Title: hadL – haloacid dehalogenase, type II, Haloferax volcanii [HVO_2389]

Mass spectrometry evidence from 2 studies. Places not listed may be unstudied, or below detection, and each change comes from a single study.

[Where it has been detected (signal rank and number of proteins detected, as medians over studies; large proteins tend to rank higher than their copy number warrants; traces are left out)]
- cultured cells: rank 1500 of 2200 (1 study)

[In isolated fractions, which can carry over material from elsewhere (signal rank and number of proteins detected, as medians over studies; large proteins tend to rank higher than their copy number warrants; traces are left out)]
- cultured cells, soluble fraction: rank 260 of 2200 (1 study)
- cultured cells, membranes: rank 650 of 2200 (1 study)